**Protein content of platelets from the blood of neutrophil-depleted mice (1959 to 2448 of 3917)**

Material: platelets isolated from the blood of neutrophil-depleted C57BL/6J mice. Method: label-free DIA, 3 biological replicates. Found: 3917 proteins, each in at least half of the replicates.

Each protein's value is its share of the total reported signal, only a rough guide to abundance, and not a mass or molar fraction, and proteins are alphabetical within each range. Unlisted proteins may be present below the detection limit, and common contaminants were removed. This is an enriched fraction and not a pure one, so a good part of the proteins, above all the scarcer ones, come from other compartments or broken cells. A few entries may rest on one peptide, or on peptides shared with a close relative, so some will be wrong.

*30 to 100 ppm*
gene name,name
Abca7,ATP-binding cassette sub-family A member 7
Acaca,Acetyl-CoA carboxylase 1
Acad10,Acyl-CoA dehydrogenase family member 10
Acap2,"Arf-GAP with coiled-coil, ANK repeat and PH domain-containing protein 2"
Adcy6,Adenylate cyclase type 6
Adrm1,Proteasomal ubiquitin receptor ADRM1
Adss2,Adenylosuccinate synthetase isozyme 2
Agk,"Acylglycerol kinase, mitochondrial"
Ankib1,Ankyrin repeat and IBR domain-containing protein 1
Arih2,E3 ubiquitin-protein ligase ARIH2
Atp6v1h,V-type proton ATPase subunit H
Bag1,BAG family molecular chaperone regulator 1
C9,Complement component C9
Ca1,Carbonic anhydrase 1
Camk2g,Calcium/calmodulin-dependent protein kinase type II subunit gamma
Cfb,Complement factor B
Chmp4b,Charged multivesicular body protein 4b
Cln5,Bis(monoacylglycero)phosphate synthase CLN5
Cnpy3,Protein canopy homolog 3
Cnst,Consortin
Coasy,Bifunctional coenzyme A synthase
Cog8,Conserved oligomeric Golgi complex subunit 8
Commd3,COMM domain-containing protein 3
Crtc3,CREB-regulated transcription coactivator 3
Cryzl1,Quinone oxidoreductase-like protein 1
Cul1,Cullin-1
Dennd4c,DENN domain-containing protein 4C
Eci2,Enoyl-CoA delta isomerase 2
Eif2b5,Translation initiation factor eIF2B subunit epsilon
Eif3h,Eukaryotic translation initiation factor 3 subunit H
Eif5,Eukaryotic translation initiation factor 5
Eipr1,EARP and GARP complex-interacting protein 1
Epg5,Ectopic P granules protein 5 homolog
Exoc4,Exocyst complex component 4
Exoc5,Exocyst complex component 5
Fah,Fumarylacetoacetase
Fdxr,"NADPH:adrenodoxin oxidoreductase, mitochondrial"
Fibp,Acidic fibroblast growth factor intracellular-binding protein
Flad1,FAD synthase
Fmnl1,Formin-like protein 1
Gak,Cyclin-G-associated kinase
Gk,Glycerol kinase
Gnb4,Guanine nucleotide-binding protein subunit beta-4
Gnpda2,Glucosamine-6-phosphate deaminase 2
Hacl1,2-hydroxyacyl-CoA lyase 1
Hdlbp,Vigilin
Hectd1,E3 ubiquitin-protein ligase HECTD1
Hectd3,E3 ubiquitin-protein ligase HECTD3
Hikeshi,Protein Hikeshi
Hsd3b7,3 beta-hydroxysteroid dehydrogenase type 7
Idi1,Isopentenyl-diphosphate Delta-isomerase 1
Idua,Alpha-L-iduronidase
Il36g,Interleukin-36 gamma
Ilvbl,2-hydroxyacyl-CoA lyase 2
Inhca,Inhibitor of carbonic anhydrase
Ipo9,Importin-9
Itih2,Inter-alpha-trypsin inhibitor heavy chain H2
Jpt1,Jupiter microtubule associated homolog 1
Lrrc8a,Volume-regulated anion channel subunit LRRC8A
Lsm1,U6 snRNA-associated Sm-like protein LSm1
Map2k3,Dual specificity mitogen-activated protein kinase kinase 3
Map2k6,Dual specificity mitogen-activated protein kinase kinase 6
Mboat7,Membrane-bound acylglycerophosphatidylinositol O-acyltransferase MBOAT7
Mdp1,Magnesium-dependent phosphatase 1
Mecr,"Enoyl-[acyl-carrier-protein] reductase, mitochondrial"
Mgst3,"Glutathione S-transferase 3, mitochondrial"
Mknk1,MAP kinase-interacting serine/threonine-protein kinase 1
Mob4,MOB-like protein phocein
Mpp2,MAGUK p55 subfamily member 2
Mprip,Myosin phosphatase Rho-interacting protein
Mrpl45,Large ribosomal subunit protein mL45
Muc13,Mucin-13
Myom1,Myomesin-1
Ncln,BOS complex subunit NCLN
Ndufb8,"NADH dehydrogenase [ubiquinone] 1 beta subcomplex subunit 8, mitochondrial"
Nkiras2,NF-kappa-B inhibitor-interacting Ras-like protein 2
Nmral1,NmrA-like family domain-containing protein 1
Nploc4,Nuclear protein localization protein 4 homolog
Nudt2,Bis(5'-nucleosyl)-tetraphosphatase [asymmetrical]
Numb,Protein numb homolog
Optn,Optineurin
Osbpl9,Oxysterol-binding protein-related protein 9
Otulin,Ubiquitin thioesterase otulin
Oxr1,Oxidation resistance protein 1
Palld,Palladin
Pcyox1l,Prenylcysteine oxidase 1-like
Pdcd2,Programmed cell death protein 2
Pdhx,"Pyruvate dehydrogenase protein X component, mitochondrial"
Pdia5,Protein disulfide-isomerase A5
Pfdn5,Prefoldin subunit 5
Pfkfb1,"6-phosphofructo-2-kinase/fructose-2,6-bisphosphatase 1"
Pgghg,Protein-glucosylgalactosylhydroxylysine glucosidase
Plekhj1,Pleckstrin homology domain-containing family J member 1
Pmpca,Mitochondrial-processing peptidase subunit alpha
Ppp2r2a,Serine/threonine-protein phosphatase 2A 55 kDa regulatory subunit B alpha isoform
Prkaa2,5'-AMP-activated protein kinase catalytic subunit alpha-2
Prkacb,cAMP-dependent protein kinase catalytic subunit beta
Prkcb,Protein kinase C beta type
Prkd2,Serine/threonine-protein kinase D2
Proser2,Proline and serine-rich protein 2
Prpsap2,Phosphoribosyl pyrophosphate synthase-associated protein 2
Prrc2a,Protein PRRC2A
Psme2,Proteasome activator complex subunit 2
Ptbp1,Polypyrimidine tract-binding protein 1
Ptgir,Prostacyclin receptor
Rabgap1l,Rab GTPase-activating protein 1-like
Rai14,Ankycorbin
Rbm3,RNA-binding protein 3
Relch,RAB11-binding protein RELCH
Rhbdf2,Inactive rhomboid protein 2
Rheb,GTP-binding protein Rheb
Rpl21,Large ribosomal subunit protein eL21
Rpl3,Large ribosomal subunit protein uL3
Rps10,Small ribosomal subunit protein eS10
Scfd2,Sec1 family domain-containing protein 2
Sec24a,Protein transport protein Sec24A
Serbp1,SERPINE1 mRNA-binding protein 1
Serhl,Serine hydrolase-like protein
Serpina3n,Serine protease inhibitor A3N
Slc30a1,Proton-coupled zinc antiporter SLC30A1
Slc35b2,Adenosine 3'-phospho 5'-phosphosulfate transporter 1
Slc38a10,Solute carrier family 38 member 10
Smdt1,"Essential MCU regulator, mitochondrial"
Stat5a,Signal transducer and activator of transcription 5A
Stim2,Stromal interaction molecule 2
Sumo2,Small ubiquitin-related modifier 2
Tbc1d9b,TBC1 domain family member 9B
Tmx2,Thioredoxin-related transmembrane protein 2
Tomm40,Mitochondrial import receptor subunit TOM40 homolog
Tor4a,Torsin-4A
Tradd,Tumor necrosis factor receptor type 1-associated DEATH domain protein
Trappc1,Trafficking protein particle complex subunit 1
Uba6,Ubiquitin-like modifier-activating enzyme 6
Ube2h,Ubiquitin-conjugating enzyme E2 H
Ube3a,Ubiquitin-protein ligase E3A
Unc45a,Protein unc-45 homolog A
Urod,Uroporphyrinogen decarboxylase
Vac14,Protein VAC14 homolog
Vps33b,Vacuolar protein sorting-associated protein 33B
Vps45,Vacuolar protein sorting-associated protein 45
Vps51,Vacuolar protein sorting-associated protein 51 homolog
Wdfy4,WD repeat- and FYVE domain-containing protein 4
Wdr13,WD repeat-containing protein 13
Yif1b,Protein YIF1B
Zc3hav1,Zinc finger CCCH-type antiviral protein 1

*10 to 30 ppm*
gene name,name
Aak1,AP2-associated protein kinase 1
Abcc1,Multidrug resistance-associated protein 1
Abcc5,ATP-binding cassette sub-family C member 5
Abhd14b,Putative protein-lysine deacylase ABHD14B
Acox1,Peroxisomal acyl-coenzyme A oxidase 1
Acsf2,"Medium-chain acyl-CoA ligase ACSF2, mitochondrial"
Actg1,"Actin, cytoplasmic 2"
Actr10,Actin-related protein 10
Aimp2,Aminoacyl tRNA synthase complex-interacting multifunctional protein 2
Akap10,"A-kinase anchor protein 10, mitochondrial"
Akr1e2,"1,5-anhydro-D-fructose reductase"
Akt2,RAC-beta serine/threonine-protein kinase
Akt3,RAC-gamma serine/threonine-protein kinase
Alad,Delta-aminolevulinic acid dehydratase
Aldh3a2,Aldehyde dehydrogenase family 3 member A2
Alg2,"Alpha-1,3/1,6-mannosyltransferase ALG2"
Ankmy2,Ankyrin repeat and MYND domain-containing protein 2
Ap1g2,AP-1 complex subunit gamma-like 2
Ap3m2,AP-3 complex subunit mu-2
Apoo,MICOS complex subunit Mic26
Apool,MICOS complex subunit Mic27
Arfgap3,ADP-ribosylation factor GTPase-activating protein 3
Arfgef2,Brefeldin A-inhibited guanine nucleotide-exchange protein 2
Arhgap10,Rho GTPase-activating protein 10
Armc6,Armadillo repeat-containing protein 6
Armt1,Damage-control phosphatase ARMT1
Arpin,Arpin
Arrdc1,Arrestin domain-containing protein 1
Aspscr1,Tether containing UBX domain for GLUT4
Ate1,Arginyl-tRNA--protein transferase 1
Atg16l1,Autophagy-related protein 16-1
Atg5,Autophagy protein 5
Atp13a2,Polyamine-transporting ATPase 13A2
Atp6ap1,V-type proton ATPase subunit S1
Atp6v1d,V-type proton ATPase subunit D
Atp6v1g1,V-type proton ATPase subunit G 1
Auh,"Methylglutaconyl-CoA hydratase, mitochondrial"
B3GNT2,"N-acetyllactosaminide beta-1,3-N-acetylglucosaminyltransferase 2"
Bax,Apoptosis regulator BAX
Bcs1l,Mitochondrial chaperone BCS1
Bicd2,Protein bicaudal D homolog 2
Bid,BH3-interacting domain death agonist
Braf,Serine/threonine-protein kinase B-raf
Brcc3,Lys-63-specific deubiquitinase BRCC36
Brox,BRO1 domain-containing protein BROX
Cant1,Soluble calcium-activated nucleotidase 1
Capg,Macrophage-capping protein
Capn7,Calpain-7
Carhsp1,Calcium-regulated heat stable protein 1
Cars1,"Cysteine--tRNA ligase, cytoplasmic"
Cc2d1b,Coiled-coil and C2 domain-containing protein 1B
Ccdc124,Coiled-coil domain-containing protein 124
Ccdc47,PAT complex subunit CCDC47
Ccdc90b,"Coiled-coil domain-containing protein 90B, mitochondrial"
Ccdc92,Coiled-coil domain-containing protein 92
Cd36,Platelet glycoprotein 4
Cd55,"Complement decay-accelerating factor, GPI-anchored"
Cd59a,CD59A glycoprotein
Cdc16,Cell division cycle protein 16 homolog
Cdh1,Cadherin-1
Cdipt,CDP-diacylglycerol--inositol 3-phosphatidyltransferase
Cds2,Phosphatidate cytidylyltransferase 2
Ces1c,Carboxylesterase 1C
Chchd6,MICOS complex subunit Mic25
Chuk,Inhibitor of nuclear factor kappa-B kinase subunit alpha
Clec11a,C-type lectin domain family 11 member A
Clip2,CAP-Gly domain-containing linker protein 2
Cmtm3,CKLF-like MARVEL transmembrane domain-containing protein 3
Cog3,Conserved oligomeric Golgi complex subunit 3
Col18a1,Collagen alpha-1(XVIII) chain
Cpn2,Carboxypeptidase N subunit 2
Crlf3,Cytokine receptor-like factor 3
Crot,Peroxisomal carnitine O-octanoyltransferase
Cryzl2,Quinone oxidoreductase-like protein 2
Csnk1g3,Casein kinase I isoform gamma-3
Ctps1,CTP synthase 1
Cyb5b,Cytochrome b5 type B
Cyb5r1,NADH-cytochrome b5 reductase 1
Cyp2b19/Cyp2b9,Cytochrome P450 2B19
Dazap1,DAZ-associated protein 1
Dcaf7,DDB1- and CUL4-associated factor 7
Ddx19a,ATP-dependent RNA helicase DDX19A
Dennd10,DENN domain-containing protein 10
Dhcr7,7-dehydrocholesterol reductase
Dis3l2,DIS3-like exonuclease 2
Dnajc1,DnaJ homolog subfamily C member 1
Dock5,Dedicator of cytokinesis protein 5
Dop1b,Protein DOP1B
Dpm3,Dolichol-phosphate mannosyltransferase subunit 3
Dpp9,Dipeptidyl peptidase 9
Dusp14,Dual specificity protein phosphatase 14
Edc4,Enhancer of mRNA-decapping protein 4
Ehhadh,Peroxisomal bifunctional enzyme
Eif1a,Eukaryotic translation initiation factor 1A
Eif1b,Eukaryotic translation initiation factor 1b
Eif2a,Eukaryotic translation initiation factor 2A
Eif3m,Eukaryotic translation initiation factor 3 subunit M
Eloc,Elongin-C
Emd,Emerin
Enoph1,Enolase-phosphatase E1
Enpp6,Glycerophosphocholine cholinephosphodiesterase ENPP6
Ergic2,Endoplasmic reticulum-Golgi intermediate compartment protein 2
Ergic3,Endoplasmic reticulum-Golgi intermediate compartment protein 3
Erlec1,Endoplasmic reticulum lectin 1
Ero1a,ERO1-like protein alpha
Exoc2,Exocyst complex component 2
Exoc6,Exocyst complex component 6
Exog,"Nuclease EXOG, mitochondrial"
F13b,Coagulation factor XIII B chain
Faf1,FAS-associated factor 1
Faf2,FAS-associated factor 2
FAM120A,Constitutive coactivator of PPAR-gamma-like protein 1
Fam3c,Protein FAM3C
Fer,Tyrosine-protein kinase Fer
Fez2,Fasciculation and elongation protein zeta-2
Fgfr1op2,FGFR1 oncogene partner 2 homolog
Fhip2a,FHF complex subunit HOOK interacting protein 2A
Fis1,Mitochondrial fission 1 protein
Frmd4b,FERM domain-containing protein 4B
Fry,Protein furry homolog
Fut8,"Alpha-(1,6)-fucosyltransferase"
G6pc3,Glucose-6-phosphatase 3
Galnt7,N-acetylgalactosaminyltransferase 7
Gatd1,Glutamine amidotransferase-like class 1 domain-containing protein 1
Gba1,Lysosomal acid glucosylceramidase
Gfod1,Glucose-fructose oxidoreductase domain-containing protein 1
Gga3,ADP-ribosylation factor-binding protein GGA3
Ggps1,Geranylgeranyl pyrophosphate synthase
Gimap1,GTPase IMAP family member 1
Git2,ARF GTPase-activating protein GIT2
Glg1,Golgi apparatus protein 1
Glrx,Glutaredoxin-1
Gmpr2,GMP reductase 2
Golga2,Golgin subfamily A member 2
Gripap1,GRIP1-associated protein 1
Gsap,Gamma-secretase-activating protein
Gstm2,Glutathione S-transferase Mu 2
H6pd,GDH/6PGL endoplasmic bifunctional protein
Hacd3,Very-long-chain (3R)-3-hydroxyacyl-CoA dehydratase 3
Hace1,E3 ubiquitin-protein ligase HACE1
Heatr5b,HEAT repeat-containing protein 5B
Herc4,Probable E3 ubiquitin-protein ligase HERC4
Hint3,Adenosine 5'-monophosphoramidase HINT3
Hnrnpa3,Heterogeneous nuclear ribonucleoprotein A3
Hnrnpd,Heterogeneous nuclear ribonucleoprotein D0
Hnrnph1,Heterogeneous nuclear ribonucleoprotein H
Hsbp1,Heat shock factor-binding protein 1
Hspa2,Heat shock-related 70 kDa protein 2
Iba57,"Iron-sulfur cluster assembly factor IBA57, mitochondrial"
Igbp1,Immunoglobulin-binding protein 1
Ikbkb,Inhibitor of nuclear factor kappa-B kinase subunit beta
Il1rap,Interleukin-1 receptor accessory protein
Inpp4b,"Type II inositol 3,4-bisphosphate 4-phosphatase"
Inpp5k,Inositol polyphosphate 5-phosphatase K
Irf3,Interferon regulatory factor 3
Itgam,Integrin alpha-M
Itgav,Integrin alpha-V
Itih3,Inter-alpha-trypsin inhibitor heavy chain H3
Itih5,Inter-alpha-trypsin inhibitor heavy chain H5
Itsn1,Intersectin-1
Kgd4,Alpha-ketoglutarate dehydrogenase component 4
Klc1,Kinesin light chain 1
Klkb1,Plasma kallikrein
Lactb,"Serine beta-lactamase-like protein LACTB, mitochondrial"
Lancl1,Glutathione S-transferase LANCL1
Layn,Layilin
Lcat,Phosphatidylcholine-sterol acyltransferase
Ldah,Lipid droplet-associated hydrolase
Letm1,Mitochondrial proton/calcium exchanger protein
Letmd1,LETM1 domain-containing protein 1
Lrmda,Leucine-rich melanocyte differentiation-associated protein
Lrrc8c,Volume-regulated anion channel subunit LRRC8C
Lyst,Lysosomal-trafficking regulator
Lzic,Protein LZIC
Map4k1,Mitogen-activated protein kinase kinase kinase kinase 1
Mctp1,Multiple C2 and transmembrane domain-containing protein 1
Mfn2,Mitofusin-2
Micu1,"Calcium uptake protein 1, mitochondrial"
Mios,GATOR2 complex protein MIOS
Mmp19,Matrix metalloproteinase-19
Mogs,Mannosyl-oligosaccharide glucosidase
Mrpl50,Large ribosomal subunit protein mL50
Mrps23,Small ribosomal subunit protein mS23
Msto1,Protein misato homolog 1
Mtdh,Protein LYRIC
Mtm1,Myotubularin
Mtmr12,Myotubularin-related protein 12
Mtmr3,"Phosphatidylinositol-3,5-bisphosphate 3-phosphatase MTMR3"
Myg1,MYG1 exonuclease
Naa10,N-alpha-acetyltransferase 10
Naa50,N-alpha-acetyltransferase 50
Nagk,N-acetyl-D-glucosamine kinase
Nampt,Nicotinamide phosphoribosyltransferase
Nat2,Arylamine N-acetyltransferase 2
Naxd,ATP-dependent (S)-NAD(P)H-hydrate dehydratase
Ndufa5,NADH dehydrogenase [ubiquinone] 1 alpha subcomplex subunit 5
Ndufa7,NADH dehydrogenase [ubiquinone] 1 alpha subcomplex subunit 7
Ndufb11,"NADH dehydrogenase [ubiquinone] 1 beta subcomplex subunit 11, mitochondrial"
Ndufb6,NADH dehydrogenase [ubiquinone] 1 beta subcomplex subunit 6
Ndufs7,"NADH dehydrogenase [ubiquinone] iron-sulfur protein 7, mitochondrial"
Nek9,Serine/threonine-protein kinase Nek9
Nme3,Nucleoside diphosphate kinase 3
Nmt1,Glycylpeptide N-tetradecanoyltransferase 1
Nmt2,Glycylpeptide N-tetradecanoyltransferase 2
Nomo1,BOS complex subunit NOMO1
Nrbp1,Nuclear receptor-binding protein
Nudt14,Uridine diphosphate glucose pyrophosphatase NUDT14
Nudt7,Peroxisomal coenzyme A diphosphatase NUDT7
Odr4,Protein odr-4 homolog
P01806,Ig heavy chain V region 441
P01878,Ig alpha chain C region
Paics,Bifunctional phosphoribosylaminoimidazole carboxylase/phosphoribosylaminoimidazole succinocarboxamide synthetase
Paip1,Polyadenylate-binding protein-interacting protein 1
Pcca,"Propionyl-CoA carboxylase alpha chain, mitochondrial"
Pcyt2,Ethanolamine-phosphate cytidylyltransferase
Pea15,Astrocytic phosphoprotein PEA-15
Pex19,Peroxisomal biogenesis factor 19
Pgk2,Phosphoglycerate kinase 2
Phkg2,"Phosphorylase b kinase gamma catalytic chain, liver/testis isoform"
Picalm,Phosphatidylinositol-binding clathrin assembly protein
Pik3cb,"Phosphatidylinositol 4,5-bisphosphate 3-kinase catalytic subunit beta isoform"
Pip5k1c,Phosphatidylinositol 4-phosphate 5-kinase type-1 gamma
Plaa,Phospholipase A-2-activating protein
Plbd2,Putative phospholipase B-like 2
Plcb1,"1-phosphatidylinositol 4,5-bisphosphate phosphodiesterase beta-1"
Plekhf2,Pleckstrin homology domain-containing family F member 2
Plp1,Myelin proteolipid protein
Pnpla6,Patatin-like phospholipase domain-containing protein 6
Pnpo,Pyridoxine-5'-phosphate oxidase
Pon1,Serum paraoxonase/arylesterase 1
Ppp1r14a,Protein phosphatase 1 regulatory subunit 14A
Ppp4r1,Serine/threonine-protein phosphatase 4 regulatory subunit 1
Ppp5c,Serine/threonine-protein phosphatase 5
Prkra,Interferon-inducible double-stranded RNA-dependent protein kinase activator A
Prmt1,Protein arginine N-methyltransferase 1
Prodh,"Proline dehydrogenase 1, mitochondrial"
Prps1,Ribose-phosphate pyrophosphokinase 1
Prrc1,Protein PRRC1
Psmb9,Proteasome subunit beta type-9
Pstpip2,Proline-serine-threonine phosphatase-interacting protein 2
Ptcd3,Small ribosomal subunit protein mS39
Ptgr3,Prostaglandin reductase-3
Ptms,Parathymosin
Ptrh2,"Peptidyl-tRNA hydrolase 2, mitochondrial"
Pycard,Apoptosis-associated speck-like protein containing a CARD
Q8WUR0,Protein C19orf12 homolog
Qars1,Glutamine--tRNA ligase
Rabep2,Rab GTPase-binding effector protein 2
Rdh14,Retinol dehydrogenase 14
Rexo2,"Oligoribonuclease, mitochondrial"
Riok3,Serine/threonine-protein kinase RIO3
Rit1,GTP-binding protein Rit1
Rnasel,2-5A-dependent ribonuclease
Rnaset2a/Rnaset2b,Ribonuclease T2-A
Rnf7,RING-box protein 2
Rock1,Rho-associated protein kinase 1
Rpl13,Large ribosomal subunit protein eL13
Rpl17,Large ribosomal subunit protein uL22
Rpl30,Large ribosomal subunit protein eL30
Rpl36,Large ribosomal subunit protein eL36
Rpl9,Large ribosomal subunit protein uL6
Rps15a,Small ribosomal subunit protein uS8
Rps17,Small ribosomal subunit protein eS17
Rps29,Small ribosomal subunit protein uS14
Rps6,Small ribosomal subunit protein eS6
Rps6ka1,Ribosomal protein S6 kinase alpha-1
Sbf1,Myotubularin-related protein 5
Sccpdh,Saccharopine dehydrogenase-like oxidoreductase
Scfd1,Sec1 family domain-containing protein 1
Sdcbp,Syntenin-1
Sec11c,Signal peptidase complex catalytic subunit SEC11C
Sephs1,"Selenide, water dikinase 1"
Sephs2,"Selenide, water dikinase 2"
Sepsecs,O-phosphoseryl-tRNA(Sec) selenium transferase
Septin5,Septin-5
Serping1,Plasma protease C1 inhibitor
Setd3,Actin-histidine N-methyltransferase
Sfxn2,Sideroflexin-2
Sfxn3,Sideroflexin-3
Sh2b1,SH2B adapter protein 1
Sh3bp1,SH3 domain-binding protein 1
Shc1,SHC-transforming protein 1
Sigirr,Single Ig IL-1-related receptor
Skic8,Superkiller complex protein 8
Sla,Src-like-adapter
Slc6a3,Sodium-dependent dopamine transporter
Slc6a4,Sodium-dependent serotonin transporter
Snf8,Vacuolar-sorting protein SNF8
Snx5,Sorting nexin-5
Spag9,C-Jun-amino-terminal kinase-interacting protein 4
Spg21,Maspardin
Spryd7,SPRY domain-containing protein 7
Srgap2,SLIT-ROBO Rho GTPase-activating protein 2
Srp68,Signal recognition particle subunit SRP68
Srp9,Signal recognition particle 9 kDa protein
Stat5b,Signal transducer and activator of transcription 5B
Strn4,Striatin-4
Stub1,E3 ubiquitin-protein ligase CHIP
Stx16,Syntaxin-16
Stx2,Syntaxin-2
Syne1,Nesprin-1
Tamm41,"Phosphatidate cytidylyltransferase, mitochondrial"
Tapt1,Transmembrane anterior posterior transformation protein 1
Tars3,"Threonine--tRNA ligase 2, cytoplasmic"
Tbc1d1,TBC1 domain family member 1
Tbc1d22a,TBC1 domain family member 22A
Tbcd,Tubulin-specific chaperone D
Tbxa2r,Thromboxane A2 receptor
Tex264,Testis-expressed protein 264 homolog
Thbs2,Thrombospondin-2
Tmed4,Transmembrane emp24 domain-containing protein 4
Tmem167a,Protein kish-A
Tmem222,Transmembrane protein 222
Tmem230,Transmembrane protein 230
Tmem50b,Transmembrane protein 50B
Tmem9b,Transmembrane protein 9B
Tom1l2,TOM1-like protein 2
Tomm5,Mitochondrial import receptor subunit TOM5 homolog
Tpmt,Thiopurine S-methyltransferase
Tprg1l,Tumor protein p63-regulated gene 1-like protein
Trappc12,Trafficking protein particle complex subunit 12
Trip10,Cdc42-interacting protein 4
Txn2,"Thioredoxin, mitochondrial"
Uba3,NEDD8-activating enzyme E1 catalytic subunit
Ube3c,Ubiquitin-protein ligase E3C
Ube4a,Ubiquitin conjugation factor E4 A
Ubfd1,Ubiquitin domain-containing protein UBFD1
Ubl4a,Ubiquitin-like protein 4A
Ubqln1,Ubiquilin-1
Uchl5,Ubiquitin carboxyl-terminal hydrolase isozyme L5
Upf2,Regulator of nonsense transcripts 2
Uqcc3,Ubiquinol-cytochrome-c reductase complex assembly factor 3
Usp47,Ubiquitin carboxyl-terminal hydrolase 47
Vps39,Vam6/Vps39-like protein
Vti1a,Vesicle transport through interaction with t-SNAREs homolog 1A
Washc1,WASH complex subunit 1
Washc2,WASH complex subunit 2
Wdfy3,WD repeat and FYVE domain-containing protein 3
Wdr26,WD repeat-containing protein 26
Wdr45,WD repeat domain phosphoinositide-interacting protein 4
Wdr6,tRNA (34-2'-O)-methyltransferase regulator WDR6
Wnk4,Serine/threonine-protein kinase WNK4
Xrn1,5'-3' exoribonuclease 1
Yod1,Ubiquitin thioesterase OTU1
Zng1,Zinc-regulated GTPase metalloprotein activator 1